# Arabidopsis thaliana HSP70-7 (Heat shock 70 kDa protein 7, chloroplastic)

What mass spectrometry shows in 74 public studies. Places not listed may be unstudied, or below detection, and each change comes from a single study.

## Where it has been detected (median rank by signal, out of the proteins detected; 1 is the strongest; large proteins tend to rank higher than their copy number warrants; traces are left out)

- seedling (Arabidopsis thaliana with Actinacidiphila bryophytorum)  no. 95 of 2400 (1 study)
- seedling (Arabidopsis thaliana with Actinacidiphila cocklensis)  no. 96 of 2400 (1 study)
- shoot  no. 250 of 4100 (6 studies, 140 to 550)
- seedling  no. 270 of 3800 (20 studies, middle half 170 to 410)
- rosette  no. 230 of 2500 (5 studies, 150 to 260)
- leaf  no. 270 of 2300 (16 studies, middle half 220 to 400)
- whole plant  no. 400 of 4600 (5 studies, 300 to 430)
- cell suspension culture  no. 670 of 4800 (1 study)
- seed  no. 690 of 4600 (2 studies, 660 to 720)
- leaf epidermis  no. 650 of 3700 (1 study)
- cultured cells  no. 670 of 3500 (3 studies, 540 to 1000)
- leaf epidermis (Arabidopsis thaliana with Fusarium graminearum)  no. 800 of 3600 (1 study)
- root  no. 970 of 4800 (7 studies, 450 to 1900)
- mature pollen  no. 940 of 3700 (1 study)
- dry seed  no. 1100 of 2800 (1 study)

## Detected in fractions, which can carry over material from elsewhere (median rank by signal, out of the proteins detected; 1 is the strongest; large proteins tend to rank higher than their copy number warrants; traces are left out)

- leaf, ammonium sulfate fraction  no. 54 of 1300 (1 study)
- chloroplasts  no. 130 of 2000 (2 studies, 80 to 180)
- seedling, heat-stable proteome  no. 160 of 650 (1 study)
- cell suspension culture, soluble fraction  no. 580 of 6000 (1 study)
- leaf, chloroplasts  no. 320 of 1400 (1 study)
- leaf, thylakoid membranes  no. 410 of 2000 (1 study)
- shoot, thylakoids  no. 480 of 2600 (1 study)
- cotyledon, soluble fraction  no. 450 of 1800 (1 study)
- leaf, membranes  no. 560 of 2000 (2 studies, 430 to 680)
- hypocotyl, cytosol  no. 780 of 2900 (1 study)

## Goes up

- seeds of Arabidopsis thaliana Col-0 | 48 h vs 26 h after imbibition | 3.2-fold (n=3)
- seeds of Arabidopsis thaliana Col-0 | 72 h vs 48 h after imbibition | 2.2-fold (n=3)
- seedlings of Arabidopsis thaliana Col-0 | gun1-101 clpc1 double mutant (20 days) vs wild type (11 days) | 1.6-fold (n=3)
- whole seedlings of Arabidopsis thaliana Col-0 grown 3 days in the dark | 24 h white light vs 0 h (etiolated) | 2.9-fold (n=3)
- whole seedlings of Arabidopsis thaliana Col-0 grown 3 days in the dark | 48 h white light vs 0 h (etiolated) | 4-fold (n=3)
- whole seedlings of Arabidopsis thaliana Col-0 grown 3 days in the dark | 72 h white light vs 0 h (etiolated) | 5-fold (n=3)
- whole seedlings of Arabidopsis thaliana Col-0 grown 3 days in the dark | 96 h white light vs 0 h (etiolated) | 5.2-fold (n=3)

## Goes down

- seedlings of Arabidopsis thaliana Col-0 | 150 mM NaCl for 2 days vs untreated, in Col-0 | 1.9-fold (n=3)
- 6-day-old Arabidopsis thaliana Col-0 seedlings | lincomycin vs untreated, in Col-0 | 1.7-fold (n=3)
- Arabidopsis thaliana Col-0 plants | nitrogen starvation vs control with nitrogen | 1.8-fold (n=4)
- Arabidopsis thaliana plants | nitrogen starvation vs control with nitrogen, in atg5 knockout | 2.6-fold (n=4)
- Arabidopsis thaliana plants | nitrogen starvation vs control with nitrogen, in atg8 nine-gene mutant | 1.9-fold (n=4)

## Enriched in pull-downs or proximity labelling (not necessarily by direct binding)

- anti-GFP pull-downs from leaves of adult Arabidopsis thaliana plants inoculated with Pseudomonas syringae pv. tomato DC3000 hrcC- | YFP-RH3 pull-down vs untransformed control, Pst DC3000 hrcC- inoculated | 3.6-fold (n=3)
- anti-GFP pull-downs from leaves of adult Arabidopsis thaliana plants inoculated with Pseudomonas syringae pv. tomato DC3000 (HopZ1a) | YFP-RH3 pull-down vs untransformed control, Pst DC3000 (HopZ1a) inoculated | 4-fold (n=3)
- streptavidin pull-downs from Arabidopsis thaliana seedlings expressing RGA-TurboID vs streptavidin pull-downs from Arabidopsis thaliana seedlings expressing GFP-TurboID | RGA-TurboID pull-down vs GFP-TurboID control | 2.1-fold (n=3)

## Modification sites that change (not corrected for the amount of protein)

- T715 phosphorylation (Q9LTX9): Arabidopsis thaliana suspension cell cultures | phosphate vs phosphate-starved | 14-fold higher (n=4)
- T715 phosphorylation (Q9LTX9): Arabidopsis thaliana suspension cell cultures | phosphite vs phosphate-starved | 13-fold higher (n=3)